== Protein content of human HCT116 colorectal carcinoma cells (1 to 427 of 2995) ==

HCT116 is a catalogue human colorectal carcinoma cell line. Here it was processed and measured alongside renal tubular cell lines as a control sample in a study of folliculin (FLCN) signalling.

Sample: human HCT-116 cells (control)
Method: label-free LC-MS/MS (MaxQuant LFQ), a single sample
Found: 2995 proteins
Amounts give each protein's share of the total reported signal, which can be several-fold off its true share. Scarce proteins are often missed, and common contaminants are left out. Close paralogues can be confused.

ACTG1 – Actin, cytoplasmic 2 — 4.6%
HSP90AA1/HSP90AA2P/HSP90AA5P/… – Heat shock protein HSP 90-alpha — 2.9%
HSP90AB1/HSP90AB3P – Heat shock protein HSP 90-beta — 2.2%
GAPDH/GAPDHS – Glyceraldehyde-3-phosphate dehydrogenase — 2.2%
HSPA8 – Heat shock cognate 71 kDa protein — 2%
EEF1A1/EEF1A1P5 – Elongation factor 1-alpha 1 — 1.4%
ENO1 – Alpha-enolase — 1.3%
TUBA1B/TUBA4B – Tubulin alpha-1B chain — 1.2%
EEF2 – Elongation factor 2 — 1.2%
KRT8 – Keratin, type II cytoskeletal 8 — 1.2%
H4C1 – Histone H4 — 1.2%
PRDX1 – Peroxiredoxin-1 — 1%
PKM – Pyruvate kinase PKM — 1%
H2BC9/H2BC18/H2BC13/… – Histone H2B type 1-H — 0.98%
TUBB4B – Tubulin beta-4B chain — 0.98%
HSPD1 – 60 kDa heat shock protein, mitochondrial — 0.97%
PPIA/PPIAL4F/PPIAL4C/… – Peptidyl-prolyl cis-trans isomerase A — 0.87%
HSPA5 – Endoplasmic reticulum chaperone BiP — 0.83%
ACTA1/ACTC1/ACTA2/… – Actin, alpha skeletal muscle — 0.71%
H2AC14/H2AC12/H2AJ/… – Histone H2A type 1-J — 0.7%
HSPA1B/HSPA1A – Heat shock 70 kDa protein 1B — 0.7%
ALDOA – Fructose-bisphosphate aldolase A — 0.69%
TPI1 – Triosephosphate isomerase — 0.68%
NME2/NME2P1 – Nucleoside diphosphate kinase B — 0.65%
CSE1L – Exportin-2 — 0.61%
HNRNPA2B1 – Heterogeneous nuclear ribonucleoproteins A2/B1 — 0.56%
NCL – Nucleolin — 0.55%
LDHA – L-lactate dehydrogenase A chain — 0.52%
LMNA – Prelamin-A/C — 0.52%
ANXA1 – Annexin A1 — 0.51%
ANXA2/ANXA2P2 – Annexin A2 — 0.51%
ACTN4 – Alpha-actinin-4 — 0.5%
YWHAZ – 14-3-3 protein zeta/delta — 0.46%
LDHB/LDHAL6A/LDHC – L-lactate dehydrogenase B chain — 0.44%
MYH9/MYH7/MYH8/… – Myosin-9 — 0.43%
HSP90B1 – Endoplasmin — 0.43%
FASN – Fatty acid synthase — 0.43%
PFN1 – Profilin-1 — 0.42%
EIF4A1 – Eukaryotic initiation factor 4A-I — 0.41%
FABP5/FABP5P3 – Fatty acid-binding protein 5 — 0.4%
KRT18 – Keratin, type I cytoskeletal 18 — 0.38%
HNRNPK – Heterogeneous nuclear ribonucleoprotein K — 0.38%
CFL1 – Cofilin-1 — 0.37%
P4HB – Protein disulfide-isomerase — 0.36%
YWHAE – 14-3-3 protein epsilon — 0.36%
NPM1 – Nucleophosmin — 0.35%
ATP5F1B – ATP synthase F(1) complex subunit beta, mitochondrial — 0.35%
FLNA – Filamin-A — 0.35%
H1-2 – Histone H1.2 — 0.33%
PGK1/PGK2 – Phosphoglycerate kinase 1 — 0.33%
HNRNPA1/HNRNPA1L2 – Heterogeneous nuclear ribonucleoprotein A1 — 0.32%
EIF5A/EIF5AL1 – Eukaryotic translation initiation factor 5A-1 — 0.31%
RPLP2 – Large ribosomal subunit protein P2 — 0.31%
RPL4 – Large ribosomal subunit protein uL4 — 0.3%
CLTC/CLTCL1 – Clathrin heavy chain 1 — 0.3%
HSPE1 – 10 kDa heat shock protein, mitochondrial — 0.3%
HMGB1/HMGB1P1 – High mobility group protein B1 — 0.3%
HSPA9 – Stress-70 protein, mitochondrial — 0.3%
PABPC1/PABPC3/PABPC1L – Polyadenylate-binding protein 1 — 0.3%
RACK1 – Small ribosomal subunit protein RACK1 — 0.29%
HSPB1 – Heat shock protein beta-1 — 0.28%
RPL7 – Large ribosomal subunit protein uL30 — 0.28%
STIP1 – Stress-induced-phosphoprotein 1 — 0.28%
EEF1G – Elongation factor 1-gamma — 0.27%
PDIA3 – Protein disulfide-isomerase A3 — 0.27%
CCT8 – T-complex protein 1 subunit theta — 0.27%
RPL7A – Large ribosomal subunit protein eL8 — 0.26%
MDH2 – Malate dehydrogenase, mitochondrial — 0.26%
LGALS1 – Galectin-1 — 0.25%
HNRNPU – Heterogeneous nuclear ribonucleoprotein U — 0.25%
ATP5F1A – ATP synthase F(1) complex subunit alpha, mitochondrial — 0.25%
RPS8 – Small ribosomal subunit protein eS8 — 0.25%
CCT2 – T-complex protein 1 subunit beta — 0.25%
RPL6 – Large ribosomal subunit protein eL6 — 0.24%
RAN – GTP-binding nuclear protein Ran — 0.24%
CALM3/CALM2/CALM1/… – Calmodulin-3 — 0.23%
TKT – Transketolase — 0.23%
CCT3 – T-complex protein 1 subunit gamma — 0.23%
TMSB10 – Thymosin beta-10 — 0.23%
RPS3A – Small ribosomal subunit protein eS1 — 0.23%
RPS3 – Small ribosomal subunit protein uS3 — 0.22%
PLEC – Plectin — 0.22%
PGAM1/PGAM2/PGAM4 – Phosphoglycerate mutase 1 — 0.22%
TPM3 – Tropomyosin alpha-3 chain — 0.22%
RPL5 – Large ribosomal subunit protein uL18 — 0.21%
EZR – Ezrin — 0.21%
HSPA4 – Heat shock 70 kDa protein 4 — 0.21%
CCT5 – T-complex protein 1 subunit epsilon — 0.21%
RPL13 – Large ribosomal subunit protein eL13 — 0.2%
H3C1/H3C15/H3-4/… – Histone H3.1 — 0.2%
SLC25A5/SLC25A31 – ADP/ATP translocase 2 — 0.2%
XRCC6 – X-ray repair cross-complementing protein 6 — 0.2%
HNRNPC – Heterogeneous nuclear ribonucleoproteins C1/C2 — 0.2%
PPIB – Peptidyl-prolyl cis-trans isomerase B — 0.2%
HNRNPH1 – Heterogeneous nuclear ribonucleoprotein H — 0.19%
FKBP4 – Peptidyl-prolyl cis-trans isomerase FKBP4 — 0.19%
PA2G4 – Proliferation-associated protein 2G4 — 0.19%
RPL27 – Large ribosomal subunit protein eL27 — 0.19%
YBX1/YBX2 – Y-box-binding protein 1 — 0.19%
HNRNPM – Heterogeneous nuclear ribonucleoprotein M — 0.19%
CCT7 – T-complex protein 1 subunit eta — 0.19%
GPI – Glucose-6-phosphate isomerase — 0.19%
RPL12 – Large ribosomal subunit protein uL11 — 0.18%
RPL3/RPL3L – Large ribosomal subunit protein uL3 — 0.18%
RPSA – Small ribosomal subunit protein uS2 — 0.18%
TUBB – Tubulin beta chain — 0.18%
IMPDH2 – Inosine-5'-monophosphate dehydrogenase 2 — 0.18%
GSTP1 – Glutathione S-transferase P — 0.17%
EEF1D – Elongation factor 1-delta — 0.17%
RPS4X – Small ribosomal subunit protein eS4, X isoform — 0.17%
CCT4 – T-complex protein 1 subunit delta — 0.17%
FSCN1 – Fascin — 0.17%
RPS12 – Small ribosomal subunit protein eS12 — 0.17%
CALR – Calreticulin — 0.16%
RPL18 – Large ribosomal subunit protein eL18 — 0.16%
TRIM28 – Transcription intermediary factor 1-beta — 0.16%
PDIA4 – Protein disulfide-isomerase A4 — 0.16%
UBA1 – Ubiquitin-like modifier-activating enzyme 1 — 0.16%
FLNB – Filamin-B — 0.16%
MIF – Macrophage migration inhibitory factor — 0.15%
VCP – Transitional endoplasmic reticulum ATPase — 0.15%
AHCY – Adenosylhomocysteinase — 0.15%
DHRS2 – Dehydrogenase/reductase SDR family member 2, mitochondrial — 0.15%
PCBP1 – Poly(rC)-binding protein 1 — 0.14%
SYNCRIP – Heterogeneous nuclear ribonucleoprotein Q — 0.14%
VDAC1 – Non-selective voltage-gated ion channel VDAC1 — 0.14%
HNRNPD – Heterogeneous nuclear ribonucleoprotein D0 — 0.14%
H2BC17/H2BC26/H2BC21/… – Histone H2B type 1-O — 0.14%
HNRNPL – Heterogeneous nuclear ribonucleoprotein L — 0.14%
PAICS – Bifunctional phosphoribosylaminoimidazole carboxylase/phosphoribosylaminoimidazole succinocarboxamide synthetase — 0.14%
PTMA – Prothymosin alpha — 0.14%
RPS9 – Small ribosomal subunit protein uS4 — 0.14%
PSMD2 – 26S proteasome non-ATPase regulatory subunit 2 — 0.14%
DDX5 – Probable ATP-dependent RNA helicase DDX5 — 0.14%
HNRNPA3 – Heterogeneous nuclear ribonucleoprotein A3 — 0.14%
TXN – Thioredoxin — 0.13%
PTGES3 – Prostaglandin E synthase 3 — 0.13%
PPA1 – Inorganic pyrophosphatase — 0.13%
PHB1 – Prohibitin 1 — 0.13%
LRPPRC – Leucine-rich PPR motif-containing protein, mitochondrial — 0.13%
XRCC5 – X-ray repair cross-complementing protein 5 — 0.13%
RPS27A/UBA52/UBB/… – Ubiquitin-ribosomal protein eS31 fusion protein — 0.13%
TUFM – Elongation factor Tu, mitochondrial — 0.13%
RPL10A – Large ribosomal subunit protein uL1 — 0.13%
CLIC1 – Chloride intracellular channel protein 1 — 0.13%
PDLIM5 – PDZ and LIM domain protein 5 — 0.13%
RPS2 – Small ribosomal subunit protein uS5 — 0.12%
SFPQ – Splicing factor, proline- and glutamine-rich — 0.12%
MSN – Moesin — 0.12%
PARK7 – Parkinson disease protein 7 — 0.12%
AKAP12 – A-kinase anchor protein 12 — 0.12%
DHX9 – ATP-dependent RNA helicase A — 0.12%
KHSRP – Far upstream element-binding protein 2 — 0.12%
VDAC2 – Non-selective voltage-gated ion channel VDAC2 — 0.12%
RPLP0/RPLP0P6 – Large ribosomal subunit protein uL10 — 0.12%
PRDX6 – Peroxiredoxin-6 — 0.12%
RPS6 – Small ribosomal subunit protein eS6 — 0.12%
CKB – Creatine kinase B-type — 0.12%
PRDX3 – Thioredoxin-dependent peroxide reductase, mitochondrial — 0.12%
EIF4G1/C7orf57 – Eukaryotic translation initiation factor 4 gamma 1 — 0.12%
DYNC1H1 – Cytoplasmic dynein 1 heavy chain 1 — 0.12%
RPS13 – Small ribosomal subunit protein uS15 — 0.12%
CACYBP – Calcyclin-binding protein — 0.12%
RPL21 – Large ribosomal subunit protein eL21 — 0.12%
RPS19 – Small ribosomal subunit protein eS19 — 0.11%
RPL30 – Large ribosomal subunit protein eL30 — 0.11%
ANXA5 – Annexin A5 — 0.11%
RPL23A – Large ribosomal subunit protein uL23 — 0.11%
RPS16 – Small ribosomal subunit protein uS9 — 0.11%
RPS11 – Small ribosomal subunit protein uS17 — 0.11%
NUDC – Nuclear migration protein nudC — 0.11%
CCT6A – T-complex protein 1 subunit zeta — 0.11%
ST13/ST13P5/ST13P4 – Hsc70-interacting protein — 0.1%
PHB2 – Prohibitin-2 — 0.1%
SERPINH1 – Serpin H1 — 0.1%
PCNA – Proliferating cell nuclear antigen — 0.1%
ARHGDIA – Rho GDP-dissociation inhibitor 1 — 0.1%
TMSB4X – Thymosin beta-4 — 0.1%
SOD1 – Superoxide dismutase [Cu-Zn] — 0.1%
EEF1B2 – Elongation factor 1-beta — 0.1%
MDH1 – Malate dehydrogenase, cytoplasmic — 0.1%
RPS14 – Small ribosomal subunit protein uS11 — 0.1%
MYL6 – Myosin light polypeptide 6 — 0.1%
TFRC – Transferrin receptor protein 1 — 0.1%
RPL15 – Large ribosomal subunit protein eL15 — 0.1%
RPS18 – Small ribosomal subunit protein uS13 — 0.099%
PTBP1 – Polypyrimidine tract-binding protein 1 — 0.099%
DDX39B – Spliceosome RNA helicase DDX39B — 0.098%
ILF3 – Interleukin enhancer-binding factor 3 — 0.098%
RPS25 – Small ribosomal subunit protein eS25 — 0.098%
RPL17 – Large ribosomal subunit protein uL22 — 0.098%
RUVBL2 – RuvB-like 2 — 0.097%
RPS20 – Small ribosomal subunit protein uS10 — 0.097%
ATP1A1/ATP1A3/ATP1A2/… – Sodium/potassium-transporting ATPase subunit alpha-1 — 0.096%
RPL18A – Large ribosomal subunit protein eL20 — 0.096%
ACLY – ATP-citrate synthase — 0.096%
MATR3 – Matrin-3 — 0.093%
TLN1 – Talin-1 — 0.092%
CPOX – Oxygen-dependent coproporphyrinogen-III oxidase, mitochondrial — 0.092%
TCP1 – T-complex protein 1 subunit alpha — 0.092%
VCL – Vinculin — 0.092%
WDR1 – WD repeat-containing protein 1 — 0.091%
YWHAQ – 14-3-3 protein theta — 0.091%
PRKDC – DNA-dependent protein kinase catalytic subunit — 0.091%
TPT1 – Translationally-controlled tumor protein — 0.091%
ATIC – Bifunctional purine biosynthesis protein ATIC — 0.09%
HNRNPF – Heterogeneous nuclear ribonucleoprotein F — 0.09%
RPL13A/RPL13AP3 – Large ribosomal subunit protein uL13 — 0.089%
CAP1 – Adenylyl cyclase-associated protein 1 — 0.089%
RPL24 – Large ribosomal subunit protein eL24 — 0.089%
EIF3A – Eukaryotic translation initiation factor 3 subunit A — 0.089%
GANAB – Neutral alpha-glucosidase AB — 0.089%
KPNB1 – Importin subunit beta-1 — 0.089%
SET/SETSIP – Protein SET — 0.087%
RPS15A – Small ribosomal subunit protein uS8 — 0.087%
RPS21 – Small ribosomal subunit protein eS21 — 0.087%
GDI2 – Rab GDP dissociation inhibitor beta — 0.086%
EIF4A3 – Eukaryotic initiation factor 4A-III — 0.085%
PCBP2/PCBP3 – Poly(rC)-binding protein 2 — 0.084%
CBX3 – Chromobox protein homolog 3 — 0.084%
RPL11 – Large ribosomal subunit protein uL5 — 0.084%
EPRS1 – Bifunctional glutamate/proline--tRNA ligase — 0.083%
CHORDC1 – Cysteine and histidine-rich domain-containing protein 1 — 0.083%
NACA/NACA4P – Nascent polypeptide-associated complex subunit alpha — 0.083%
GLUD1/GLUD2 – Glutamate dehydrogenase 1, mitochondrial — 0.081%
G3BP1 – Ras GTPase-activating protein-binding protein 1 — 0.08%
DARS1 – Aspartate--tRNA ligase, cytoplasmic — 0.079%
LMNB1 – Lamin-B1 — 0.078%
RPL35 – Large ribosomal subunit protein uL29 — 0.078%
RPL32 – Large ribosomal subunit protein eL32 — 0.077%
TALDO1 – Transaldolase — 0.077%
RPL36 – Large ribosomal subunit protein eL36 — 0.076%
RPL27A – Large ribosomal subunit protein uL15 — 0.076%
RPL8 – Large ribosomal subunit protein uL2 — 0.075%
RPL9 – Large ribosomal subunit protein uL6 — 0.075%
ACAT1 – Acetyl-CoA acetyltransferase, mitochondrial — 0.075%
PSMC2 – 26S proteasome regulatory subunit 7 — 0.074%
SFN – 14-3-3 protein sigma — 0.074%
RUVBL1 – RuvB-like 1 — 0.072%
CAD – Multifunctional protein CAD — 0.072%
PDCD6IP – Programmed cell death 6-interacting protein — 0.072%
DDX17 – Probable ATP-dependent RNA helicase DDX17 — 0.072%
SHMT2 – Serine hydroxymethyltransferase, mitochondrial — 0.071%
TUBB2B – Tubulin beta-2B chain — 0.071%
IQGAP1 – Ras GTPase-activating-like protein IQGAP1 — 0.071%
EIF3B – Eukaryotic translation initiation factor 3 subunit B — 0.071%
IPO5 – Importin-5 — 0.07%
PFKP – ATP-dependent 6-phosphofructokinase, platelet type — 0.07%
SRSF1 – Serine/arginine-rich splicing factor 1 — 0.07%
DDB1 – DNA damage-binding protein 1 — 0.07%
EIF2S3/EIF2S3B – Eukaryotic translation initiation factor 2 subunit 3 — 0.069%
BSG – Basigin — 0.069%
SPTBN1 – Spectrin beta chain, non-erythrocytic 1 — 0.069%
KPNA2 – Importin subunit alpha-1 — 0.069%
SRSF3 – Serine/arginine-rich splicing factor 3 — 0.068%
RBBP4 – Histone-binding protein RBBP4 — 0.066%
RPL26L1/RPL26 – Ribosomal protein uL24-like — 0.066%
PEBP1 – Phosphatidylethanolamine-binding protein 1 — 0.066%
PSMA5 – Proteasome subunit alpha type-5 — 0.066%
GOT2 – Aspartate aminotransferase, mitochondrial — 0.066%
DNAJA1 – DnaJ homolog subfamily A member 1 — 0.066%
PPP2R1A – Serine/threonine-protein phosphatase 2A 65 kDa regulatory subunit A alpha isoform — 0.065%
PSMA6 – Proteasome subunit alpha type-6 — 0.065%
PRDX2 – Peroxiredoxin-2 — 0.065%
RPS26/RPS26P11 – Small ribosomal subunit protein eS26 — 0.065%
TBCA – Tubulin-specific chaperone A — 0.065%
TUBB8 – Tubulin beta-8 chain — 0.065%
SERBP1 – SERPINE1 mRNA-binding protein 1 — 0.064%
SSRP1 – FACT complex subunit SSRP1 — 0.064%
EIF3C/EIF3CL – Eukaryotic translation initiation factor 3 subunit C — 0.064%
ERH – Enhancer of rudimentary homolog — 0.064%
NAP1L1 – Nucleosome assembly protein 1-like 1 — 0.063%
ACTN1/ACTN2/ACTN3 – Alpha-actinin-1 — 0.063%
RANBP1 – Ran-specific GTPase-activating protein — 0.063%
HYOU1/TEX15 – Hypoxia up-regulated protein 1 — 0.062%
RPL23 – Large ribosomal subunit protein uL14 — 0.062%
PSMA7/PSMA8 – Proteasome subunit alpha type-7 — 0.062%
TRAP1 – Heat shock protein 75 kDa, mitochondrial — 0.062%
G6PD – Glucose-6-phosphate 1-dehydrogenase — 0.062%
EIF2S1 – Eukaryotic translation initiation factor 2 subunit 1 — 0.062%
ANXA3 – Annexin A3 — 0.061%
RPS28 – Small ribosomal subunit protein eS28 — 0.061%
PLIN3 – Perilipin-3 — 0.061%
RPS17 – Small ribosomal subunit protein eS17 — 0.061%
HMGA1 – High mobility group protein HMG-I/HMG-Y — 0.061%
FBL/FBLL1 – rRNA 2'-O-methyltransferase fibrillarin — 0.06%
CANX – Calnexin — 0.06%
SPTAN1 – Spectrin alpha chain, non-erythrocytic 1 — 0.06%
VARS1 – Valine--tRNA ligase — 0.059%
RPL10/RPL10L – Large ribosomal subunit protein uL16 — 0.059%
CKMT1A/CKMT2 – Creatine kinase U-type, mitochondrial — 0.059%
DDX3X/DDX4 – ATP-dependent RNA helicase DDX3X — 0.058%
HNRNPAB – Heterogeneous nuclear ribonucleoprotein A/B — 0.058%
ABHD10 – Palmitoyl-protein thioesterase ABHD10, mitochondrial — 0.058%
HINT1 – Adenosine 5'-monophosphoramidase HINT1 — 0.058%
CAPZB – F-actin-capping protein subunit beta — 0.057%
PRDX4 – Peroxiredoxin-4 — 0.057%
GMPS – GMP synthase [glutamine-hydrolyzing] — 0.057%
PGD – 6-phosphogluconate dehydrogenase, decarboxylating — 0.056%
NASP – Nuclear autoantigenic sperm protein — 0.056%
RNH1 – Ribonuclease inhibitor — 0.056%
PSMA1 – Proteasome subunit alpha type-1 — 0.056%
NONO – Non-POU domain-containing octamer-binding protein — 0.056%
MCM2 – DNA replication licensing factor MCM2 — 0.056%
MCM4/MCM8 – DNA replication licensing factor MCM4 — 0.056%
GART – Trifunctional purine biosynthetic protein adenosine-3 — 0.055%
CAND1/CAND2 – Cullin-associated NEDD8-dissociated protein 1 — 0.055%
TTN – Titin — 0.055%
EIF3L – Eukaryotic translation initiation factor 3 subunit L — 0.054%
PSMD11 – 26S proteasome non-ATPase regulatory subunit 11 — 0.054%
PRMT1/PRMT8 – Protein arginine N-methyltransferase 1 — 0.054%
FUBP1 – Far upstream element-binding protein 1 — 0.054%
UBE2N/UBE2NL – Ubiquitin-conjugating enzyme E2 N — 0.054%
PPP1CA – Serine/threonine-protein phosphatase PP1-alpha catalytic subunit — 0.054%
YWHAB – 14-3-3 protein beta/alpha — 0.054%
CS – Citrate synthase, mitochondrial — 0.053%
GSTO1 – Glutathione S-transferase omega-1 — 0.053%
EFTUD2 – 116 kDa U5 small nuclear ribonucleoprotein component — 0.053%
PSAP – Prosaposin — 0.053%
EIF3E – Eukaryotic translation initiation factor 3 subunit E — 0.053%
ESD – S-formylglutathione hydrolase — 0.053%
MTAP – S-methyl-5'-thioadenosine phosphorylase — 0.053%
COPA – Coatomer subunit alpha — 0.053%
PARP1 – Poly [ADP-ribose] polymerase 1 — 0.053%
ANXA6 – Annexin A6 — 0.052%
MAPRE1 – Microtubule-associated protein RP/EB family member 1 — 0.052%
HNRNPA0 – Heterogeneous nuclear ribonucleoprotein A0 — 0.052%
AARS1 – Alanine--tRNA ligase, cytoplasmic — 0.052%
MAT2A/MAT1A – S-adenosylmethionine synthase isoform type-2 — 0.052%
MCM7 – DNA replication licensing factor MCM7 — 0.052%
MYL12A/MYL12B/MYL9 – Myosin regulatory light chain 12A — 0.052%
MCM6 – DNA replication licensing factor MCM6 — 0.051%
PSMA4 – Proteasome subunit alpha type-4 — 0.051%
YWHAG – 14-3-3 protein gamma — 0.051%
SNRPD3 – Small nuclear ribonucleoprotein Sm D3 — 0.051%
EIF6 – Eukaryotic translation initiation factor 6 — 0.051%
RPS7 – Small ribosomal subunit protein eS7 — 0.051%
HSP90AB2P – Putative heat shock protein HSP 90-beta 2 — 0.051%
CAPZA1 – F-actin-capping protein subunit alpha-1 — 0.051%
RARS1 – Arginine--tRNA ligase, cytoplasmic — 0.051%
EEF1A2 – Elongation factor 1-alpha 2 — 0.051%
PYGL – Glycogen phosphorylase, liver form — 0.051%
MCM3 – DNA replication licensing factor MCM3 — 0.05%
RPS27 – Small ribosomal subunit protein eS27 — 0.05%
RPL31 – Large ribosomal subunit protein eL31 — 0.05%
RAC1 – Ras-related C3 botulinum toxin substrate 1 — 0.05%
EPCAM – Epithelial cell adhesion molecule — 0.05%
GSR – Glutathione reductase, mitochondrial — 0.05%
MTHFD1 – C-1-tetrahydrofolate synthase, cytoplasmic — 0.049%
SF3B2 – Splicing factor 3B subunit 2 — 0.049%
SF3B3 – Splicing factor 3B subunit 3 — 0.049%
PSMD1 – 26S proteasome non-ATPase regulatory subunit 1 — 0.049%
UQCRC1 – Cytochrome b-c1 complex subunit 1, mitochondrial — 0.049%
PSMA3 – Proteasome subunit alpha type-3 — 0.049%
FKBP1A – Peptidyl-prolyl cis-trans isomerase FKBP1A — 0.049%
GOT1 – Aspartate aminotransferase, cytoplasmic — 0.049%
RPL19 – Large ribosomal subunit protein eL19 — 0.048%
SLC3A2 – Amino acid transporter heavy chain SLC3A2 — 0.048%
ILF2 – Interleukin enhancer-binding factor 2 — 0.048%
LRRC59 – Leucine-rich repeat-containing protein 59 — 0.048%
SNU13 – NHP2-like protein 1 — 0.048%
ALYREF – THO complex subunit 4 — 0.048%
LTA4H – Leukotriene A-4 hydrolase — 0.048%
DHX15 – ATP-dependent RNA helicase DHX15 — 0.048%
RHOC/RHOB – Rho-related GTP-binding protein RhoC — 0.047%
H2AZ2/H2AZ1 – Histone H2A.V — 0.047%
GLO1 – Lactoylglutathione lyase — 0.047%
CRABP2 – Cellular retinoic acid-binding protein 2 — 0.047%
PSMB1 – Proteasome subunit beta type-1 — 0.047%
KARS1 – Lysine--tRNA ligase — 0.046%
LMNB2 – Lamin-B2 — 0.046%
HLA-A – HLA class I histocompatibility antigen, A alpha chain — 0.046%
NARS1 – Asparagine--tRNA ligase, cytoplasmic — 0.046%
HMGB2 – High mobility group protein B2 — 0.046%
ARF4 – ADP-ribosylation factor 4 — 0.045%
ACOT7 – Cytosolic acyl coenzyme A thioester hydrolase — 0.045%
ELAVL1/ELAVL2/ELAVL4 – ELAV-like protein 1 — 0.045%
YARS1 – Tyrosine--tRNA ligase, cytoplasmic — 0.045%
TPM4 – Tropomyosin alpha-4 chain — 0.045%
RPL28 – Large ribosomal subunit protein eL28 — 0.045%
TAGLN2 – Transgelin-2 — 0.045%
PSMD3 – 26S proteasome non-ATPase regulatory subunit 3 — 0.045%
RPL35A – Large ribosomal subunit protein eL33 — 0.045%
SND1 – Staphylococcal nuclease domain-containing protein 1 — 0.045%
SNRPB/SNRPN – Small nuclear ribonucleoprotein-associated proteins B and B' — 0.045%
SF3B1 – Splicing factor 3B subunit 1 — 0.044%
RPL29 – Large ribosomal subunit protein eL29 — 0.044%
CPNE3/CPNE5/CPNE9/… – Copine-3 — 0.044%
SRRM2 – Serine/arginine repetitive matrix protein 2 — 0.044%
NQO1 – NAD(P)H dehydrogenase [quinone] 1 — 0.043%
CSDE1 – Cold shock domain-containing protein E1 — 0.043%
AHNAK – Neuroblast differentiation-associated protein AHNAK — 0.043%
PAK2/PAK3 – Serine/threonine-protein kinase PAK 2 — 0.043%
RSL1D1 – Ribosomal L1 domain-containing protein 1 — 0.043%
AP2B1 – AP-2 complex subunit beta — 0.043%
ABCE1 – ATP-binding cassette sub-family E member 1 — 0.043%
PSME1 – Proteasome activator complex subunit 1 — 0.043%
RPS24 – Small ribosomal subunit protein eS24 — 0.043%
RPS5 – Small ribosomal subunit protein uS7 — 0.043%
TXNL1 – Thioredoxin-like protein 1 — 0.042%
DYNLL2 – Dynein light chain 2, cytoplasmic — 0.042%
RPL38 – Large ribosomal subunit protein eL38 — 0.042%
ATP5PO – ATP synthase peripheral stalk subunit OSCP, mitochondrial — 0.042%
SLC25A3 – Solute carrier family 25 member 3 — 0.042%
RBMX/RBMXL2/RBMXL3 – RNA-binding motif protein, X chromosome — 0.042%
BUB3 – Mitotic checkpoint protein BUB3 — 0.042%
ASNS – Asparagine synthetase [glutamine-hydrolyzing] — 0.042%
IGF2BP3/IGF2BP1 – Insulin-like growth factor 2 mRNA-binding protein 3 — 0.041%
PSMD13 – 26S proteasome non-ATPase regulatory subunit 13 — 0.041%
MCM5 – DNA replication licensing factor MCM5 — 0.041%
IARS1 – Isoleucine--tRNA ligase, cytoplasmic — 0.041%
KIF5B/KIF5C/KIF5A – Kinesin-1 heavy chain — 0.041%
RCC1 – Regulator of chromosome condensation — 0.041%
UQCRC2 – Cytochrome b-c1 complex subunit 2, mitochondrial — 0.041%
PNP – Purine nucleoside phosphorylase — 0.041%
FUS – RNA-binding protein FUS — 0.041%
SUPT16H – FACT complex subunit SPT16 — 0.04%
RAB7A – Ras-related protein Rab-7a — 0.04%
TXNDC5 – Thioredoxin domain-containing protein 5 — 0.04%
C1QBP – Complement component 1 Q subcomponent-binding protein, mitochondrial — 0.04%
JPT1 – Jupiter microtubule associated homolog 1 — 0.04%
NPEPPS/NPEPPSL1 – Puromycin-sensitive aminopeptidase — 0.04%
PRKCSH – Glucosidase 2 subunit beta — 0.04%
RPS10/RPS10P5 – Small ribosomal subunit protein eS10 — 0.04%
SRSF2 – Serine/arginine-rich splicing factor 2 — 0.04%
RPL37A/RPL37AP8 – Large ribosomal subunit protein eL43 — 0.04%
PSMD4 – 26S proteasome non-ATPase regulatory subunit 4 — 0.039%

Chaperones (HSP90 alpha and beta, HSC70, BiP, HSP60), glycolytic enzymes and translation factors dominate the top of the list. Keratins 8 and 18 are prominent, as expected for a simple epithelial carcinoma line, and fatty acid synthase is also among the most abundant proteins.